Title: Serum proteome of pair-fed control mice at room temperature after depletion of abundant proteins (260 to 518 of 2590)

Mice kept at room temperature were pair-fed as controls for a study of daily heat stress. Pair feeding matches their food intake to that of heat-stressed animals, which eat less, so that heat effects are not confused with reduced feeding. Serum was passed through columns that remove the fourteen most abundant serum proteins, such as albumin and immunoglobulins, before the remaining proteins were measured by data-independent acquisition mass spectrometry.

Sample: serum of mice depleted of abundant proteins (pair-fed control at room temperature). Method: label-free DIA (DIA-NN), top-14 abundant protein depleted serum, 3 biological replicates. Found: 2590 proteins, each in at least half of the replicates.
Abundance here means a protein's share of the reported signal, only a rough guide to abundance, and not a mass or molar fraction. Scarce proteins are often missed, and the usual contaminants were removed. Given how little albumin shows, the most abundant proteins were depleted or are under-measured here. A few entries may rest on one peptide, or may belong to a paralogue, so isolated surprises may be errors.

rank	gene	protein	abundance (ppm)
260	Rps15	Small ribosomal subunit protein uS19	200
261	C8a	Complement component C8 alpha chain	200
262	Nmt1	Glycylpeptide N-tetradecanoyltransferase 1	200
263	Habp2	Factor VII-activating protease	200
264	Abce1	ATP-binding cassette sub-family E member 1	200
265	Lman2	Vesicular integral-membrane protein VIP36	200
266	Tfpi	Tissue factor pathway inhibitor	200
267	Igkc	Immunoglobulin kappa constant	200
268	Gsto1	Glutathione S-transferase omega-1	190
269	Hdgf	Hepatoma-derived growth factor	190
270	Hbb-bh1	Hemoglobin subunit beta-H1	190
271	Wars1	Tryptophan--tRNA ligase, cytoplasmic	190
272	Blvrb	Flavin reductase (NADPH)	190
273	Chmp4b	Charged multivesicular body protein 4b	190
274	Plekhf2	Pleckstrin homology domain-containing family F member 2	190
275	Mif	Macrophage migration inhibitory factor	190
276	Pmm2	Phosphomannomutase 2	190
277	Hspb1	Heat shock protein beta-1	180
278	Mbl2	Mannose-binding protein C	180
279	Smyd3	Histone-lysine N-methyltransferase SMYD3	180
280	Hspa4	Heat shock 70 kDa protein 4	180
281	Pgls	6-phosphogluconolactonase	180
282	Pin4	Peptidyl-prolyl cis-trans isomerase NIMA-interacting 4	180
283	Ifi27l2b	Interferon alpha-inducible protein 27-like protein 2B	180
284	Dnajb11	DnaJ homolog subfamily B member 11	180
285	Hint1	Adenosine 5'-monophosphoramidase HINT1	180
286	Myl1	Myosin light chain 1/3, skeletal muscle isoform	180
287	Mdh1	Malate dehydrogenase, cytoplasmic	180
288	H2-Q8	H-2 class I histocompatibility antigen, Q8 alpha chain	180
289	Hnrnpk	Heterogeneous nuclear ribonucleoprotein K	180
290	Pdgfa	Platelet-derived growth factor subunit A	180
291	Actb/Actg1	Actin, cytoplasmic 1	180
292	Rab3d/Rab8a/Rab8b/…	Ras-related protein Rab-3D	180
293	Fn3krp	Ketosamine-3-kinase	180
294	Vars1	Valine--tRNA ligase	180
295	Akr1b1	Aldo-keto reductase family 1 member B1	180
296	Angptl3	Angiopoietin-related protein 3	170
297	Myh3/Myh8/Myh6/…	Myosin-3	170
298	Tcea1	Transcription elongation factor A protein 1	170
299	Synj1	Synaptojanin-1	170
300	Mapre2	Microtubule-associated protein RP/EB family member 2	170
301	Atp6v1e1	V-type proton ATPase subunit E 1	170
302	Nampt	Nicotinamide phosphoribosyltransferase	170
303	Plekho2	Pleckstrin homology domain-containing family O member 2	170
304	Iqgap1	Ras GTPase-activating-like protein IQGAP1	170
305	Coro1c	Coronin-1C	170
306	Fga	Fibrinogen alpha chain	160
307	Prkaca/Prkacb	cAMP-dependent protein kinase catalytic subunit alpha	160
308	Sytl4	Synaptotagmin-like protein 4	160
309	Igfbp7	Insulin-like growth factor-binding protein 7	160
310	Capn1	Calpain-1 catalytic subunit	160
311	Snx5	Sorting nexin-5	160
312	Inf2	Inverted formin-2	160
313	Pfkl/Pfkm	ATP-dependent 6-phosphofructokinase, liver type	160
314	Gpd1	Glycerol-3-phosphate dehydrogenase [NAD(+)], cytoplasmic	160
315	H2-L/H2-D1	H-2 class I histocompatibility antigen, L-D alpha chain	160
316	Rab10	Ras-related protein Rab-10	160
317	Capns1	Calpain small subunit 1	160
318	Hmgn2	Non-histone chromosomal protein HMG-17	150
319	Ppp6r3	Serine/threonine-protein phosphatase 6 regulatory subunit 3	150
320	Adgrf5	Adhesion G protein-coupled receptor F5	150
321	Plin4	Perilipin-4	150
322	Ckmt2	Creatine kinase S-type, mitochondrial	150
323	Mndal/Ifi211/Ifi205a	Myeloid cell nuclear differentiation antigen-like protein	150
324	Hnrnpd	Heterogeneous nuclear ribonucleoprotein D0	150
325	Pip4k2b	Phosphatidylinositol 5-phosphate 4-kinase type-2 beta	150
326	Cap1	Adenylyl cyclase-associated protein 1	150
327	Rps6ka3	Ribosomal protein S6 kinase alpha-3	150
328	Cct3	T-complex protein 1 subunit gamma	150
329	Ngp	Neutrophilic granule protein	150
330	Bzw2	eIF5-mimic protein 1	150
331	Cast	Calpastatin	150
332	Eef2	Elongation factor 2	150
333	Ahsg	Alpha-2-HS-glycoprotein	150
334	Skap2	Src kinase-associated phosphoprotein 2	140
335	Eif4g1	Eukaryotic translation initiation factor 4 gamma 1	140
336	Clec3a	C-type lectin domain family 3 member A	140
337	Psmd3	26S proteasome non-ATPase regulatory subunit 3	140
338	Tcp1	T-complex protein 1 subunit alpha	140
339	Fes/Fer	Tyrosine-protein kinase Fes/Fps	140
340	Mylk	Myosin light chain kinase, smooth muscle	140
341	Pabpc1	Polyadenylate-binding protein 1	140
342	Lrrfip1	Leucine-rich repeat flightless-interacting protein 1	140
343	Tgfb1	Transforming growth factor beta-1 proprotein	140
344	Cse1l	Exportin-2	140
345	Btk	Tyrosine-protein kinase BTK	140
346	Rab35	Ras-related protein Rab-35	140
347	Urod	Uroporphyrinogen decarboxylase	130
348	Ctsk	Cathepsin K	130
349	Atp6v1g1	V-type proton ATPase subunit G 1	130
350	Bin2	Bridging integrator 2	130
351	Ubac1	Ubiquitin-associated domain-containing protein 1	130
352	C8b	Complement component C8 beta chain	130
353	Rpl22	Large ribosomal subunit protein eL22	130
354	Dars1	Aspartate--tRNA ligase, cytoplasmic	130
355	Cp	Ceruloplasmin	130
356	Atp6v1d	V-type proton ATPase subunit D	130
357	Hspa1b/Hspa1a	Heat shock 70 kDa protein 1B	130
358	Ranbp1	Ran-specific GTPase-activating protein	130
359	Acaa2	3-ketoacyl-CoA thiolase, mitochondrial	130
360	Sars1	Serine--tRNA ligase, cytoplasmic	130
361	Rigi	Antiviral innate immune response receptor RIG-I	130
362	Rpl9	Large ribosomal subunit protein uL6	130
363	B2m	Beta-2-microglobulin	130
364	Ifi204	Interferon-activable protein 204	130
365	Aimp1	Aminoacyl tRNA synthase complex-interacting multifunctional protein 1	130
366	Cpq	Carboxypeptidase Q	130
367	Yars1	Tyrosine--tRNA ligase, cytoplasmic	130
368	Apod	Apolipoprotein D	130
369	Ighg2a/Ighg	Immunoglobulin heavy constant gamma 2A	130
370	Hsp90aa1/Hsp90ab1	Heat shock protein HSP 90-alpha	130
371	Cct6a	T-complex protein 1 subunit zeta	130
372	Nsf	Vesicle-fusing ATPase	130
373	C1qc	Complement C1q subcomponent subunit C	130
374	Pcbp2/Pcbp3	Poly(rC)-binding protein 2	120
375	Kif2a	Kinesin-like protein KIF2A	120
376	Ldha	L-lactate dehydrogenase A chain	120
377	Ppp2r1a	Serine/threonine-protein phosphatase 2A 65 kDa regulatory subunit A alpha isoform	120
378	Scgb2b2	Secretoglobin family 2B member 2	120
379	Ckap5	Cytoskeleton-associated protein 5	120
380	Rps3a	Small ribosomal subunit protein eS1	120
381	Acp1	Low molecular weight phosphotyrosine protein phosphatase	120
382	Vat1	Synaptic vesicle membrane protein VAT-1 homolog	120
383	Adk	Adenosine kinase	120
384	Cnbp	CCHC-type zinc finger nucleic acid binding protein	120
385	Clec4f	C-type lectin domain family 4 member F	120
386	Ssb	Lupus La protein homolog	120
387	Taok3	Serine/threonine-protein kinase TAO3	120
388	Smoc1	SPARC-related modular calcium-binding protein 1	120
389	Lect2	Leukocyte cell-derived chemotaxin-2	120
390	Rab11b/Rab11a	Ras-related protein Rab-11B	120
391	Stard10	START domain-containing protein 10	120
392	Mri1	Methylthioribose-1-phosphate isomerase	120
393	Lars1	Leucine--tRNA ligase, cytoplasmic	120
394	Fut8	Alpha-(1,6)-fucosyltransferase	120
395	Rasa3	Ras GTPase-activating protein 3	120
396	Ykt6	Synaptobrevin homolog YKT6	120
397	Ube2o	(E3-independent) E2 ubiquitin-conjugating enzyme UBE2O	120
398	Ahcy	Adenosylhomocysteinase	110
399	Prps2/Prps1	Ribose-phosphate pyrophosphokinase 2	110
400	Rsu1	Ras suppressor protein 1	110
401	Htra1	Serine protease HTRA1	110
402	Pdcd10	Programmed cell death protein 10	110
403	Mesd	LRP chaperone MESD	110
404	Dnajb1/Dnajb4	DnaJ homolog subfamily B member 1	110
405	Cfi	Complement factor I	110
406	C1ra/C1rb	Complement C1r-A subcomponent	110
407	Gc	Vitamin D-binding protein	110
408	Arhgap18	Rho GTPase-activating protein 18	110
409	Septin7/Septin10/Septin14	Septin-7	110
410	Jchain	Immunoglobulin J chain	110
411	Igfbp4	Insulin-like growth factor-binding protein 4	110
412	Psmd13	26S proteasome non-ATPase regulatory subunit 13	110
413	Lrrc59	Leucine-rich repeat-containing protein 59	110
414	Rab7a	Ras-related protein Rab-7a	110
415	Rab14	Ras-related protein Rab-14	110
416	F13b	Coagulation factor XIII B chain	110
417	Svep1	Sushi, von Willebrand factor type A, EGF and pentraxin domain-containing protein 1	110
418	Fyb1	FYN-binding protein 1	110
419	Tfrc	Transferrin receptor protein 1	110
420	Rps2	Small ribosomal subunit protein uS5	110
421	Npl	N-acetylneuraminate lyase	110
422	Uso1	General vesicular transport factor p115	110
423	Clint1	Clathrin interactor 1	100
424	Mybpc2	Myosin-binding protein C, fast-type	100
425	Dync1h1	Cytoplasmic dynein 1 heavy chain 1	100
426	Igkv6-17	Immunoglobulin kappa chain variable 6-17	100
427	Isoc1	Isochorismatase domain-containing protein 1	100
428	Eif5b	Eukaryotic translation initiation factor 5B	100
429	Psmc5	26S proteasome regulatory subunit 8	100
430	Spta1	Spectrin alpha chain, erythrocytic 1	100
431	Plekhf1	Pleckstrin homology domain-containing family F member 1	100
432	Bpgm	Bisphosphoglycerate mutase	100
433	Mst1	Hepatocyte growth factor-like protein	100
434	Gbp3	Guanylate-binding protein 3	100
435	Isg15	Ubiquitin-like protein ISG15	100
436	Tubb4b/Tubb5/Tubb4a	Tubulin beta-4B chain	100
437	Ap3b2/Ap3b1	AP-3 complex subunit beta-2	99
438	Serpina11	Serpin A11	99
439	Cbr1	Carbonyl reductase [NADPH] 1	99
440	Tkfc	Triokinase/FMN cyclase	99
441	Ass1	Argininosuccinate synthase	99
442	Rpl6	Large ribosomal subunit protein eL6	98
443	Gnb2	Guanine nucleotide-binding protein G(I)/G(S)/G(T) subunit beta-2	97
444	Snrpb2	U2 small nuclear ribonucleoprotein B''	97
445	Rpl12	Large ribosomal subunit protein uL11	97
446	Pfn1	Profilin-1	97
447	Rps6	Small ribosomal subunit protein eS6	96
448	Apbb1ip	Amyloid beta A4 precursor protein-binding family B member 1-interacting protein	96
449	Rpl31	Large ribosomal subunit protein eL31	96
450	Ppia	Peptidyl-prolyl cis-trans isomerase A	96
451	Flnc	Filamin-C	95
452	Colec11	Collectin-11	95
453	Lcat	Phosphatidylcholine-sterol acyltransferase	95
454	Hp	Haptoglobin	95
455	Nars1	Asparagine--tRNA ligase, cytoplasmic	95
456	Napsa	Napsin-A	94
457	Iigp1	Interferon-inducible GTPase 1	94
458	Adsl	Adenylosuccinate lyase	93
459	Csrp3	Cysteine and glycine-rich protein 3	93
460	Ehbp1l1	EH domain-binding protein 1-like protein 1	92
461	Septin9	Septin-9	92
462	Ccl9	C-C motif chemokine 9	92
463	Pdap1	28 kDa heat- and acid-stable phosphoprotein	91
464	Gsta2/Gsta1/Gsta3	Glutathione S-transferase A2	90
465	Mta2	Metastasis-associated protein MTA2	90
466	Psmd11	26S proteasome non-ATPase regulatory subunit 11	89
467	Hgf	Hepatocyte growth factor	89
468	Pcdh12	Protocadherin-12	89
469	Chmp2a	Charged multivesicular body protein 2a	88
470	Eif2s3y	Eukaryotic translation initiation factor 2 subunit 3, Y-linked	88
471	Ryr1/Ryr2	Ryanodine receptor 1	88
472	Rab5c/Rab5b/Rab5a	Ras-related protein Rab-5C	88
473	Vcam1	Vascular cell adhesion protein 1	87
474	Gpx4	Phospholipid hydroperoxide glutathione peroxidase GPX4	87
475	Aldh9a1	4-trimethylaminobutyraldehyde dehydrogenase	87
476	Sub1	Activated RNA polymerase II transcriptional coactivator p15	87
477	Sparcl1	SPARC-like protein 1	86
478	Lap3	Cytosol aminopeptidase	86
479	Rpl18	Large ribosomal subunit protein eL18	85
480	Cyfip1	Cytoplasmic FMR1-interacting protein 1	85
481	Itgal	Integrin alpha-L	85
482	Jup	Junction plakoglobin	85
483	Aarsd1	Alanyl-tRNA editing protein Aarsd1	85
484	Gstm2/Gstm4	Glutathione S-transferase Mu 2	85
485	Bzw1	eIF5-mimic protein 2	85
486	C8g	Complement component C8 gamma chain	85
487	Rpl10a	Large ribosomal subunit protein uL1	84
488	Aco2	Aconitate hydratase, mitochondrial	83
489	Slc4a1	Band 3 anion transport protein	83
490	Apex1	DNA repair nuclease/redox regulator APEX1	83
491	Tars1	Threonine--tRNA ligase 1, cytoplasmic	83
492	Ncl	Nucleolin	83
493	Edf1	Endothelial differentiation-related factor 1	83
494	Arhgap45	Rho GTPase-activating protein 45	83
495	Psmd1	26S proteasome non-ATPase regulatory subunit 1	82
496	Stxbp2	Syntaxin-binding protein 2	82
497	F7	Coagulation factor VII	82
498	Ap1b1/Ap2b1	AP-1 complex subunit beta-1	82
499	Cat	Catalase	82
500	Stk10	Serine/threonine-protein kinase 10	82
501	Man1a1	Mannosyl-oligosaccharide 1,2-alpha-mannosidase IA	81
502	Ddx39a/Ddx39b	ATP-dependent RNA helicase DDX39A	81
503	Tnnt2/Tnnt1	Troponin T, cardiac muscle	81
504	St13	Hsc70-interacting protein	81
505	Arf6	ADP-ribosylation factor 6	81
506	Thoc7	THO complex subunit 7 homolog	81
507	Rab5b	Ras-related protein Rab-5B	80
508	Ptges3	Prostaglandin E synthase 3	80
509	Rps10	Small ribosomal subunit protein eS10	80
510	Rhog	Rho-related GTP-binding protein RhoG	80
511	Csnk1a1	Casein kinase I isoform alpha	79
512	Mcts1	Malignant T-cell-amplified sequence 1	79
513	Ntn4	Netrin-4	79
514	Aebp1	Adipocyte enhancer-binding protein 1	78
515	Ubl5	Ubiquitin-like protein 5	78
516	Cs	Citrate synthase, mitochondrial	78
517	S100a4	Protein S100-A4	77
518	Itih3	Inter-alpha-trypsin inhibitor heavy chain H3	77